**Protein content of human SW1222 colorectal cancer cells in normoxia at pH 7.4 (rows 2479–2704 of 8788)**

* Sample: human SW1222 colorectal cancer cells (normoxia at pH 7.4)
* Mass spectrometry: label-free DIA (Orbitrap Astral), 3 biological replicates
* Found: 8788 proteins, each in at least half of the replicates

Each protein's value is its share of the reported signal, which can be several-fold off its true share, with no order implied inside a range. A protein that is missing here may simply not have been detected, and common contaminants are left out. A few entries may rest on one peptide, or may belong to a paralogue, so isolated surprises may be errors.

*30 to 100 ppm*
* ATP-binding cassette sub-family F member 3 (ABCF3) [Q9NUQ8]
* Active breakpoint cluster region-related protein (ABR) [Q12979]
* Acyl-CoA-binding domain-containing protein 6 (ACBD6) [Q9BR61]
* Acyl-coenzyme A thioesterase 11 (ACOT11) [Q8WXI4]
* Long-chain-fatty-acid--CoA ligase 1 (ACSL1) [P33121]
* Adhesion G protein-coupled receptor E5 (ADGRE5) [P48960]
* Arf-GAP with GTPase, ANK repeat and PH domain-containing protein 3 (AGAP3) [Q96P47]
* Serine/threonine-protein phosphatase 6 regulatory ankyrin repeat subunit A (ANKRD28) [O15084]
* Annexin A9 (ANXA9) [O76027]
* Rho GTPase-activating protein 17 (ARHGAP17) [Q68EM7]
* Protein ARK2N (ARK2N) [Q96B23]
* Activating signal cointegrator 1 complex subunit 2 (ASCC2) [Q9H1I8]
* Autophagy protein 5 (ATG5) [Q9H1Y0]
* Plasma membrane calcium-transporting ATPase 1 (ATP2B1) [P20020]
* V-type proton ATPase 116 kDa subunit a 1 (ATP6V0A1) [Q93050]
* V-type proton ATPase subunit F (ATP6V1F) [Q16864]
* Ataxin-2 (ATXN2) [Q99700]
* Cell death regulator Aven (AVEN) [Q9NQS1]
* B-cell lymphoma/leukemia 10 (BCL10) [O95999]
* Breakpoint cluster region protein (BCR) [P11274]
* Bleomycin hydrolase (BLMH) [Q13867]
* Biliverdin reductase A (BLVRA) [P53004]
* BolA-like protein 2 (BOLA2) [Q9H3K6]
* Integrator complex assembly factor BRAT1 (BRAT1) [Q6PJG6]
* Leydig cell tumor 10 kDa protein homolog (C19orf53) [Q9UNZ5]
* UPF0688 protein C1orf174 (C1orf174) [Q8IYL3]
* Calcium-binding protein 39-like (CAB39L) [Q9H9S4]
* Coiled-coil domain-containing protein 22 (CCDC22) [O60826]
* Coiled-coil domain-containing protein 50 (CCDC50) [Q8IVM0]
* Serine/threonine-protein kinase MRCK beta (CDC42BPB) [Q9Y5S2]
* Mitochondrial tRNA methylthiotransferase CDK5RAP1 (CDK5RAP1) [Q96SZ6]
* CDK5 regulatory subunit-associated protein 3 (CDK5RAP3) [Q96JB5]
* Cyclin-dependent kinase 9 (CDK9) [P50750]
* Cell adhesion molecule CEACAM5 (CEACAM5) [P06731]
* Centrosomal protein of 290 kDa (CEP290) [O15078]
* Chromosome alignment-maintaining phosphoprotein 1 (CHAMP1) [Q96JM3]
* Chromodomain-helicase-DNA-binding protein 1 (CHD1) [O14646]
* Charged multivesicular body protein 1b (CHMP1B) [Q7LBR1]
* Chloride intracellular channel protein 4 (CLIC4) [Q9Y696]
* Clathrin light chain A (CLTA) [P09496]
* COX assembly mitochondrial protein homolog (CMC1) [Q7Z7K0]
* CCR4-NOT transcription complex subunit 3 (CNOT3) [O75175]
* Conserved oligomeric Golgi complex subunit 8 (COG8) [Q96MW5]
* COP9 signalosome complex subunit 7a (COPS7A) [Q9UBW8]
* Carboxypeptidase D (CPD) [O75976]
* Cystathionine gamma-lyase (CTH) [P32929]
* Cullin-2 (CUL2) [Q13617]
* Copper homeostasis protein cutC homolog (CUTC) [Q9NTM9]
* CXXC motif containing zinc binding protein (CZIB) [Q9NWV4]
* Dystroglycan 1 (DAG1) [Q14118]
* Probable ATP-dependent RNA helicase DDX10 (DDX10) [Q13206]
* Peroxisomal 2,4-dienoyl-CoA reductase [(3E)-enoyl-CoA-producing] (DECR2) [Q9NUI1]
* Dipeptidyl peptidase 9 (DPP9) [Q86TI2]
* E3 ubiquitin-protein ligase DTX3L (DTX3L) [Q8TDB6]
* Polycomb protein EED (EED) [O75530]
* Translation initiation factor eIF2B subunit epsilon (EIF2B5) [Q13144]
* Eukaryotic initiation factor 4A-II (EIF4A2) [Q14240]
* Elongator complex protein 1 (ELP1) [O95163]
* ER membrane protein complex subunit 1 (EMC1) [Q8N766]
* Ephrin type-B receptor 2 (EPHB2) [P29323]
* Endoplasmic reticulum metallopeptidase 1 (ERMP1) [Q7Z2K6]
* Exosome complex component 10 (EXOSC10) [Q01780]
* Exosome complex component RRP41 (EXOSC4) [Q9NPD3]
* F-box only protein 7 (FBXO7) [Q9Y3I1]
* F-BAR and double SH3 domains protein 1 (FCHSD1) [Q86WN1]
* Peptidyl-prolyl cis-trans isomerase FKBP8 (FKBP8) [Q14318]
* FAD synthase (FLAD1) [Q8NFF5]
* 40S small subunit processome assembly factor 1 (FSAF1) [Q8NDD1]
* Ferritin heavy chain (FTH1) [P02794]
* Alpha-ketoglutarate-dependent dioxygenase FTO (FTO) [Q9C0B1]
* ADP-ribosylation factor-binding protein GGA1 (GGA1) [Q9UJY5]
* PDZ domain-containing protein GIPC1 (GIPC1) [O14908]
* Nucleolar GTP-binding protein 2 (GNL2) [Q13823]
* Glucosamine 6-phosphate N-acetyltransferase (GNPNAT1) [Q96EK6]
* Transcription initiation factor IIB (GTF2B) [Q00403]
* Glycogen [starch] synthase, muscle (GYS1) [P13807]
* HBS1-like protein (HBS1L) [Q9Y450]
* Heme-binding protein 1 (HEBP1) [Q9NRV9]
* Iron-sulfur cluster assembly factor IBA57, mitochondrial (IBA57) [Q5T440]
* Scaffold protein ILK (ILK) [Q13418]
* Iron-sulfur cluster assembly enzyme ISCU (ISCU) [Q9H1K1]
* Junctophilin-1 (JPH1) [Q9HDC5]
* Lysine-specific histone demethylase 1A (KDM1A) [O60341]
* KIF-binding protein (KIFBP) [Q96EK5]
* Protein KTI12 homolog (KTI12) [Q96EK9]
* L-2-hydroxyglutarate dehydrogenase, mitochondrial (L2HGDH) [Q9H9P8]
* LEM domain-containing protein 2 (LEMD2) [Q8NC56]
* Galectin-related protein (LGALSL) [Q3ZCW2]
* LIM domain-containing protein 1 (LIMD1) [Q9UGP4]
* Leucine-rich repeat and WD repeat-containing protein 1 (LRWD1) [Q9UFC0]
* Protein LSM14 homolog A (LSM14A) [Q8ND56]
* Latexin (LXN) [Q9BS40]
* Microtubule-actin cross-linking factor 1, isoforms 1/2/3/4/5 (MACF1) [Q9UPN3]
* m-AAA protease-interacting protein 1, mitochondrial (MAIP1) [Q8WWC4]
* Microtubule-associated protein 1S (MAP1S) [Q66K74]
* Dual specificity mitogen-activated protein kinase kinase 1 (MAP2K1) [Q02750]
* Mitogen-activated protein kinase kinase kinase 20 (MAP3K20) [Q9NYL2]
* Myc-associated zinc finger protein (MAZ) [P56270]
* Malonyl-CoA-acyl carrier protein transacylase, mitochondrial (MCAT) [Q8IVS2]
* MOB kinase activator 3B (MOB3B) [Q86TA1]
* DNA-3-methyladenine glycosylase (MPG) [P29372]
* Methylthioribose-1-phosphate isomerase (MRI1) [Q9BV20]
* Large ribosomal subunit protein bL19m (MRPL19) [P49406]
* Large ribosomal subunit protein uL3m (MRPL3) [P09001]
* Small ribosomal subunit protein uS10m (MRPS10) [P82664]
* Small ribosomal subunit protein uS2m (MRPS2) [Q9Y399]
* RNA-binding protein Musashi homolog 2 (MSI2) [Q96DH6]
* Cytochrome b (MT-CYB) [P00156]
* Mitochondrial amidoxime-reducing component 1 (MTARC1) [Q5VT66]
* Metaxin-1 (MTX1) [Q13505]
* Myeloid-associated differentiation marker (MYADM) [Q96S97]
* Unconventional myosin-Ie (MYO1E) [Q12965]
* N-alpha-acetyltransferase 30 (NAA30) [Q147X3]
* N-alpha-acetyltransferase 50 (NAA50) [Q9GZZ1]
* SH2/SH3 adapter protein NCK1 (NCK1) [P16333]
* Nuclear receptor corepressor 1 (NCOR1) [O75376]
* Nicastrin (NCSTN) [Q92542]
* NADH dehydrogenase [ubiquinone] 1 alpha subcomplex assembly factor 4 (NDUFAF4) [Q9P032]
* NADH dehydrogenase [ubiquinone] 1 beta subcomplex subunit 6 (NDUFB6) [O95139]
* NADH dehydrogenase [ubiquinone] 1 beta subcomplex subunit 9 (NDUFB9) [Q9Y6M9]
* Ribosome quality control complex subunit NEMF (NEMF) [O60524]
* Cysteine desulfurase (NFS1) [Q9Y697]
* H/ACA ribonucleoprotein complex subunit 2 (NHP2) [Q9NX24]
* Nucleolar protein 10 (NOL10) [Q9BSC4]
* Nucleolar protein 12 (NOL12) [Q9UGY1]
* Nucleolar protein 8 (NOL8) [Q76FK4]
* Nucleolar protein 16 (NOP16) [Q9Y3C1]
* NPC intracellular cholesterol transporter 2 (NPC2) [P61916]
* Neuroplastin (NPTN) [Q9Y639]
* Nardilysin (NRDC) [O43847]
* Diphosphoinositol polyphosphate phosphohydrolase 1 (NUDT3) [O95989]
* Nuclear pore complex protein Nup160 (NUP160) [Q12769]
* Nuclear pore complex protein Nup205 (NUP205) [Q92621]
* Nuclear RNA export factor 1 (NXF1) [Q9UBU9]
* Inositol polyphosphate 5-phosphatase OCRL (OCRL) [Q01968]
* Prolyl 3-hydroxylase OGFOD1 (OGFOD1) [Q8N543]
* Oxysterol-binding protein-related protein 8 (OSBPL8) [Q9BZF1]
* Polyadenylate-binding protein-interacting protein 1 (PAIP1) [Q9H074]
* Propionyl-CoA carboxylase beta chain, mitochondrial (PCCB) [P05166]
* PCI domain-containing protein 2 (PCID2) [Q5JVF3]
* Histone lysine demethylase PHF8 (PHF8) [Q9UPP1]
* Phosphatidylinositol 4-kinase beta (PI4KB) [Q9UBF8]
* GPI-anchor transamidase component PIGT (PIGT) [Q969N2]
* Peptidyl-prolyl cis-trans isomerase NIMA-interacting 4 (PIN4) [Q9Y237]
* PITH domain-containing protein 1 (PITHD1) [Q9GZP4]
* Pleckstrin homology domain-containing family A member 5 (PLEKHA5) [Q9HAU0]
* Procollagen-lysine,2-oxoglutarate 5-dioxygenase 2 (PLOD2) [O00469]
* Pleiotropic regulator 1 (PLRG1) [O43660]
* DNA-directed RNA polymerase II subunit RPB1 (POLR2A) [P24928]
* DNA-directed RNA polymerase III subunit RPC10 (POLR3K) [Q9Y2Y1]
* Protein phosphatase 3 catalytic subunit alpha (PPP3CA) [Q08209]
* Serine/threonine-protein phosphatase 4 regulatory subunit 3B (PPP4R3B) [Q5MIZ7]
* PRA1 family protein 2 (PRAF2) [O60831]
* Protein regulator of cytokinesis 1 (PRC1) [O43663]
* Serine/threonine-protein kinase PRP4 homolog (PRP4K) [Q13523]
* Pre-mRNA-splicing factor 38B (PRPF38B) [Q5VTL8]
* Proline-rich protein 14 (PRR14) [Q9BWN1]
* Presenilin-1 (PSEN1) [P49768]
* Focal adhesion kinase 1 (PTK2) [Q05397]
* Parathymosin (PTMS) [P20962]
* Receptor-type tyrosine-protein phosphatase O (PTPRO) [Q16827]
* Partner of Y14 and mago (PYM1) [Q9BRP8]
* Rab11 family-interacting protein 1 (RAB11FIP1) [Q6WKZ4]
* Rab3 GTPase-activating protein non-catalytic subunit (RAB3GAP2) [Q9H2M9]
* Ras-related protein Rab-6C (RAB6C) [Q9H0N0]
* Ras-related protein Rab-8A (RAB8A) [P61006]
* Rab-like protein 6 (RABL6) [Q3YEC7]
* RNA-binding protein 34 (RBM34) [P42696]
* Radixin (RDX) [P35241]
* Rho-related GTP-binding protein RhoG (RHOG) [P84095]
* Ribonuclease H2 subunit C (RNASEH2C) [Q8TDP1]
* Ribonuclease T2 (RNASET2) [O00584]
* E3 ubiquitin-protein ligase RNF181 (RNF181) [Q9P0P0]
* E3 ubiquitin-protein ligase RING2 (RNF2) [Q99496]
* Ribosomal protein eS27-like (RPS27L) [Q71UM5]
* Ribonucleoside-diphosphate reductase large subunit (RRM1) [P23921]
* Reticulon-4 (RTN4) [Q9NQC3]
* NAD(P)H oxidoreductase RTN4IP1, mitochondrial (RTN4IP1) [Q8WWV3]
* Protein S100-A6 (S100A6) [P06703]
* Protein S100-A8 (S100A8) [P05109]
* Histone deacetylase complex subunit SAP18 (SAP18) [O00422]
* Small COPII coat GTPase SAR1B (SAR1B) [Q9Y6B6]
* Protein transport protein Sec24B (SEC24B) [O95487]
* Selenide, water dikinase 1 (SEPHS1) [P49903]
* Superkiller complex protein 8 (SKIC8) [Q9GZS3]
* Sodium-dependent multivitamin transporter (SLC5A6) [Q9Y289]
* Structural maintenance of chromosomes flexible hinge domain-containing protein 1 (SMCHD1) [A6NHR9]
* Sorting nexin-5 (SNX5) [Q9Y5X3]
* Transcription factor Sp1 (SP1) [P08047]
* Sperm-associated antigen 5 (SPAG5) [Q96R06]
* Sperm-associated antigen 7 (SPAG7) [O75391]
* STAM-binding protein (STAMBP) [O95630]
* SURP and G-patch domain-containing protein 2 (SUGP2) [Q8IX01]
* Sulfotransferase 2B1 (SULT2B1) [O00204]
* Translational activator of cytochrome c oxidase 1 (TACO1) [Q9BSH4]
* Dimethyladenosine transferase 1, mitochondrial (TFB1M) [Q8WVM0]
* Transforming growth factor-beta-induced protein ig-h3 (TGFBI) [Q15582]
* Threonine synthase-like 1 (THNSL1) [Q8IYQ7]
* Translation machinery-associated protein 16 (TMA16) [Q96EY4]
* Transmembrane protein 205 (TMEM205) [Q6UW68]
* Torsin-1A (TOR1A) [O14656]
* Apoptosis-stimulating of p53 protein 2 (TP53BP2) [Q13625]
* Thiopurine S-methyltransferase (TPMT) [P51580]
* Translocating chain-associated membrane protein 1 (TRAM1) [Q15629]
* E3 ubiquitin-protein ligase TRIP12 (TRIP12) [Q14669]
* Pseudouridylate synthase TRUB1 (TRUB1) [Q8WWH5]
* Ubiquitin-like modifier-activating enzyme 5 (UBA5) [Q9GZZ9]
* Ubiquitin-conjugating enzyme E2 D2 (UBE2D2) [P62837]
* Ubiquitin conjugation factor E4 B (UBE4B) [O95155]
* Ubiquilin-2 (UBQLN2) [Q9UHD9]
* Ubiquitin carboxyl-terminal hydrolase isozyme L5 (UCHL5) [Q9Y5K5]
* Nucleolar pre-ribosomal-associated protein 1 (URB1) [O60287]
* Utrophin (UTRN) [P46939]
* Vesicle-associated membrane protein 8 (VAMP8) [Q9BV40]
* Vesicle-associated membrane protein-associated protein A (VAPA) [Q9P0L0]
* Vesicle transport through interaction with t-SNAREs homolog 1B (VTI1B) [Q9UEU0]
* Actin-binding protein WASF2 (WASF2) [Q9Y6W5]
* WASH complex subunit 2A (WASHC2A) [Q641Q2]
* WD repeat-containing protein 55 (WDR55) [Q9H6Y2]
* Exportin-T (XPOT) [O43592]
* YTH domain-containing family protein 1 (YTHDF1) [Q9BYJ9]
* Zinc finger CCCH domain-containing protein 11A (ZC3H11A) [O75152]
* Zinc finger CCCH domain-containing protein 15 (ZC3H15) [Q8WU90]
* Zinc finger CCCH domain-containing protein 4 (ZC3H4) [Q9UPT8]
* Zinc finger protein-like 1 (ZFPL1) [O95159]
* Zinc finger protein 593 (ZNF593) [O00488]